**rac1a small monomeric GTPase in Danio rerio**

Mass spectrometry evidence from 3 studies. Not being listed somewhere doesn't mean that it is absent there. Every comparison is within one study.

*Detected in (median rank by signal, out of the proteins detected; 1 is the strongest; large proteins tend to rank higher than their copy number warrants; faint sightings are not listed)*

  PAC2 cells  no. 700 of 6400 (1 study)
  embryo  no. 690 of 3800 (1 study)
  larval trunk  no. 1200 of 6800 (1 study)